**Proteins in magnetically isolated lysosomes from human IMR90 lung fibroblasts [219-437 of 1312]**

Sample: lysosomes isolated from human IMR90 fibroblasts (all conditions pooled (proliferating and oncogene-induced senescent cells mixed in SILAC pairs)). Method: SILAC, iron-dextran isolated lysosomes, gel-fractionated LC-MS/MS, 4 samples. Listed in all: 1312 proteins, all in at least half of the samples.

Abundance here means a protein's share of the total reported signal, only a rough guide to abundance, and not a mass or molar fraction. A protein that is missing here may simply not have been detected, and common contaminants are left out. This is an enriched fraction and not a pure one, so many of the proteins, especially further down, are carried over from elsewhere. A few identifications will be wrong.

219. LIPA [P38571] — 600 ppm, found in 2 of 4
220. MAN2B2 [Q9Y2E5] — 600 ppm, found in 2 of 4
221. HNRNPA3 [P51991] — 590 ppm, found in 3 of 4
222. ICAM1 [P05362] — 590 ppm, found in 3 of 4
223. EIF4A1 [P60842] — 590 ppm
224. RPS4X [P62701] — 580 ppm
225. GOT2 [P00505] — 580 ppm
226. KPNB1 [Q14974] — 580 ppm
227. ITGA5 [P08648] — 570 ppm
228. ATP2A2 [P16615] — 560 ppm
229. IGF2R [P11717] — 560 ppm
230. PGK1 [P00558] — 560 ppm
231. NPC2 [P61916] — 560 ppm
232. STX7 [O15400] — 560 ppm
233. SEPTIN11 [Q9NVA2] — 560 ppm
234. HYOU1 [Q9Y4L1] — 550 ppm
235. RAB5C [P51148] — 550 ppm
236. CPQ [Q9Y646] — 550 ppm, found in 2 of 4
237. ATP5F1C [P36542] — 550 ppm
238. PRDX4 [Q13162] — 550 ppm
239. DDX3X/DDX3Y [O00571] — 550 ppm
240. RCN1 [Q15293] — 550 ppm
241. NCEH1 [Q6PIU2] — 540 ppm
242. CS [O75390] — 540 ppm
243. STX12 [Q86Y82] — 540 ppm
244. HSPE1 [P61604] — 540 ppm, found in 3 of 4
245. ARL8B [Q9NVJ2] — 540 ppm
246. ACTR3 [P61158] — 520 ppm
247. DHX9 [Q08211] — 520 ppm, found in 2 of 4
248. TPI1 [P60174] — 520 ppm
249. RPS7 [P62081] — 520 ppm, found in 3 of 4
250. PI4K2A [Q9BTU6] — 520 ppm
251. XRCC6 [P12956] — 510 ppm, found in 3 of 4
252. ATP6V1H [Q9UI12] — 510 ppm
253. EEF1D [P29692] — 510 ppm
254. CCT7 [Q99832] — 510 ppm
255. SHMT2 [P34897] — 510 ppm, found in 3 of 4
256. LGALS3BP [Q08380] — 510 ppm
257. PRDX1 [Q06830] — 500 ppm
258. SERPINE2 [P07093] — 500 ppm
259. PPIA [P62937] — 490 ppm
260. SSR4 [P51571] — 490 ppm
261. SLC35F6 [Q8N357] — 480 ppm
262. ARSB [P15848] — 480 ppm, found in 3 of 4
263. CLCN7 [P51798] — 480 ppm, found in 3 of 4
264. HSD17B4 [P51659] — 480 ppm
265. LRPPRC [P42704] — 470 ppm, found in 2 of 4
266. ATP5PB [P24539] — 470 ppm
267. TRAM1 [Q15629] — 470 ppm, found in 3 of 4
268. RPL11 [P62913] — 460 ppm
269. ATP6V0D2 [Q8N8Y2] — 460 ppm, found in 3 of 4
270. FKBP10 [Q96AY3] — 460 ppm
271. RPLP2 [P05387] — 460 ppm, found in 3 of 4
272. SEC22B [O75396] — 460 ppm
273. PRDX6 [P30041] — 450 ppm
274. ITGAV [P06756] — 450 ppm
275. SQOR [Q9Y6N5] — 450 ppm
276. AP2B1 [P63010] — 440 ppm
277. EGFR [P00533] — 440 ppm
278. CD59 [P13987] — 440 ppm
279. C1QBP [Q07021] — 440 ppm
280. APMAP [Q9HDC9] — 430 ppm
281. ATP6AP1 [Q15904] — 430 ppm
282. HNRNPM [P52272] — 430 ppm, found in 2 of 4
283. PLAU [P00749] — 430 ppm
284. NCL [P19338] — 430 ppm, found in 2 of 4
285. PCBP1 [Q15365] — 420 ppm
286. NSF [P46459] — 420 ppm
287. RACK1 [P63244] — 420 ppm, found in 3 of 4
288. CALD1 [Q05682] — 420 ppm
289. MACROH2A1 [O75367] — 420 ppm, found in 2 of 4
290. RPL30 [P62888] — 410 ppm, found in 3 of 4
291. TRPA1 [O75762] — 410 ppm
292. COPA [P53621] — 410 ppm
293. ATP1B3 [P54709] — 410 ppm
294. PLA2G15 [Q8NCC3] — 410 ppm
295. RALA [P11233] — 410 ppm
296. RPL7A [P62424] — 410 ppm
297. MMP1 [P03956] — 400 ppm
298. RPL3 [P39023] — 400 ppm, found in 3 of 4
299. VAMP7 [P51809] — 400 ppm
300. EEF1B2 [P24534] — 390 ppm
301. EHD1 [Q9H4M9] — 390 ppm
302. RPL5 [P46777] — 390 ppm, found in 3 of 4
303. LDHB [P07195] — 390 ppm
304. SPNS1 [Q9H2V7] — 380 ppm, found in 3 of 4
305. RPL8 [P62917] — 380 ppm
306. PLOD1 [Q02809] — 380 ppm
307. RPS13 [P62277] — 380 ppm
308. IDUA [P35475] — 380 ppm, found in 2 of 4
309. NIBAN2 [Q96TA1] — 370 ppm
310. VPS35 [Q96QK1] — 370 ppm
311. FTH1 [P02794] — 370 ppm
312. RPS2 [P15880] — 370 ppm
313. TSPAN3 [O60637] — 370 ppm, found in 2 of 4
314. TMED10 [P49755] — 370 ppm
315. RPL13 [P26373] — 370 ppm
316. STT3A [P46977] — 370 ppm
317. P4HA1 [P13674] — 370 ppm
318. UQCRC1 [P31930] — 360 ppm, found in 3 of 4
319. RPL22 [P35268] — 360 ppm, found in 3 of 4
320. COPB1 [P53618] — 360 ppm
321. HDLBP [Q00341] — 360 ppm
322. THY1 [P04216] — 360 ppm
323. RPS3A [P61247] — 360 ppm, found in 3 of 4
324. ATP6V1C1 [P21283] — 350 ppm
325. DDX1 [Q92499] — 350 ppm, found in 3 of 4
326. CAPZA1 [P52907] — 350 ppm
327. ACTR1A [P61163] — 350 ppm
328. SEC61A1 [P61619] — 350 ppm
329. RPL9 [P32969] — 350 ppm
330. SFPQ [P23246] — 350 ppm, found in 2 of 4
331. PRKCSH [P14314] — 340 ppm, found in 3 of 4
332. CAPN2 [P17655] — 340 ppm, found in 3 of 4
333. NAPA [P54920] — 340 ppm
334. RPS8 [P62241] — 340 ppm
335. CYB5B [O43169] — 340 ppm
336. UQCRC2 [P22695] — 340 ppm
337. TRIO [O75962] — 340 ppm, found in 3 of 4
338. ILF3 [Q12906] — 340 ppm, found in 2 of 4
339. RPL14 [P50914] — 330 ppm, found in 3 of 4
340. TXNDC5 [Q8NBS9] — 330 ppm, found in 3 of 4
341. RPL27 [P61353] — 320 ppm, found in 3 of 4
342. RNH1 [P13489] — 320 ppm, found in 3 of 4
343. ACO2 [Q99798] — 320 ppm, found in 3 of 4
344. PRKDC [P78527] — 320 ppm, found in 2 of 4
345. FASN [P49327] — 320 ppm
346. ACADVL [P49748] — 320 ppm, found in 3 of 4
347. TTYH3 [Q9C0H2] — 320 ppm
348. MT-CO2 [P00403] — 320 ppm
349. RBMX/RBMXL1 [P38159] — 320 ppm, found in 2 of 4
350. TMEM106B [Q9NUM4] — 320 ppm, found in 3 of 4
351. S100A6 [P06703] — 310 ppm
352. RAB2A [P61019] — 310 ppm
353. PCBP2 [Q15366] — 310 ppm
354. ARPC4 [P59998] — 310 ppm
355. IMMT [Q16891] — 310 ppm, found in 3 of 4
356. ACAT1 [P24752] — 310 ppm
357. HK1 [P19367] — 310 ppm
358. ATP5PO [P48047] — 300 ppm
359. SLC2A1 [P11166] — 300 ppm
360. SCAMP3 [O14828] — 300 ppm
361. COL8A1 [P27658] — 300 ppm, found in 3 of 4
362. SLC25A5 [P05141] — 300 ppm, found in 3 of 4
363. MGST1 [P10620] — 290 ppm
364. RPL10 [P27635] — 290 ppm, found in 2 of 4
365. CD81 [P60033] — 290 ppm
366. MAN2A1 [Q16706] — 290 ppm
367. RAB10 [P61026] — 290 ppm
368. ARHGAP1 [Q07960] — 290 ppm, found in 3 of 4
369. SURF4 [O15260] — 290 ppm, found in 3 of 4
370. GSTP1 [P09211] — 290 ppm
371. DDX5 [P17844] — 290 ppm, found in 2 of 4
372. DNAJC5 [Q9H3Z4] — 280 ppm
373. RPS16 [P62249] — 280 ppm, found in 3 of 4
374. SLC12A9 [Q9BXP2] — 280 ppm, found in 3 of 4
375. LGALS3 [P17931] — 280 ppm
376. LAMTOR3 [Q9UHA4] — 280 ppm
377. GLG1 [Q92896] — 280 ppm
378. ETFA [P13804] — 280 ppm
379. RPL15 [P61313] — 280 ppm
380. SPTAN1 [Q13813] — 280 ppm, found in 3 of 4
381. NPTN [Q9Y639] — 280 ppm
382. SPPL2A [Q8TCT8] — 280 ppm, found in 3 of 4
383. COL1A1 [P02452] — 270 ppm, found in 3 of 4
384. AP2A1 [O95782] — 270 ppm
385. LMAN1 [P49257] — 270 ppm
386. HADHB [P55084] — 270 ppm, found in 3 of 4
387. WLS [Q5T9L3] — 270 ppm
388. PABPC1 [P11940] — 270 ppm, found in 3 of 4
389. P4HA2 [O15460] — 270 ppm, found in 2 of 4
390. CALM1 [P62158] — 270 ppm, found in 2 of 4
391. LMAN2 [Q12907] — 270 ppm, found in 3 of 4
392. ARFGEF2/ARFGEF1 [Q9Y6D5] — 270 ppm, found in 2 of 4
393. HNRNPD [Q14103] — 270 ppm, found in 2 of 4
394. RPL23A [P62750] — 270 ppm, found in 2 of 4
395. ALCAM [Q13740] — 260 ppm
396. RPS11 [P62280] — 260 ppm, found in 3 of 4
397. PSAP [P07602] — 260 ppm
398. AKR1B1 [P15121] — 250 ppm, found in 3 of 4
399. GDI2 [P50395] — 250 ppm
400. RPL13A/RPL13AP3 [P40429] — 250 ppm
401. TXNRD1 [Q16881] — 250 ppm
402. FLNB [O75369] — 250 ppm, found in 2 of 4
403. SIAE [Q9HAT2] — 250 ppm, found in 2 of 4
404. LAMC1 [P11047] — 250 ppm
405. RPS9 [P46781] — 240 ppm
406. GALC [P54803] — 240 ppm, found in 3 of 4
407. ARCN1 [P48444] — 240 ppm
408. ATP6V0C [P27449] — 240 ppm, found in 3 of 4
409. COLGALT1 [Q8NBJ5] — 240 ppm, found in 2 of 4
410. COMT [P21964] — 240 ppm, found in 2 of 4
411. PLS3 [P13797] — 240 ppm
412. RPL26L1/RPL26 [Q9UNX3] — 240 ppm
413. YWHAE [P62258] — 240 ppm
414. DBN1 [Q16643] — 240 ppm
415. SSR1 [P43307] — 240 ppm
416. DCTN2 [Q13561] — 240 ppm
417. RPL21 [P46778] — 240 ppm, found in 3 of 4
418. XRCC5 [P13010] — 230 ppm, found in 2 of 4
419. RPS20 [P60866] — 230 ppm
420. NAGA [P17050] — 230 ppm, found in 3 of 4
421. VPS16 [Q9H269] — 230 ppm, found in 3 of 4
422. CTNND1 [O60716] — 230 ppm
423. FAP [Q12884] — 230 ppm, found in 3 of 4
424. HM13 [Q8TCT9] — 230 ppm
425. GLUD1 [P00367] — 230 ppm, found in 3 of 4
426. WDR1 [O75083] — 220 ppm
427. GDF15 [Q99988] — 220 ppm
428. ARPC2 [O15144] — 220 ppm
429. ARF1/ARF3 [P84077] — 220 ppm, found in 3 of 4
430. S100A10 [P60903] — 220 ppm, found in 3 of 4
431. DLST [P36957] — 220 ppm
432. CAND1 [Q86VP6] — 220 ppm, found in 2 of 4
433. RPL23 [P62829] — 220 ppm
434. PPP2R1A [P30153] — 220 ppm
435. VWA5A [O00534] — 220 ppm, found in 3 of 4
436. RARS1 [P54136] — 220 ppm, found in 3 of 4
437. PDLIM1 [O00151] — 220 ppm, found in 3 of 4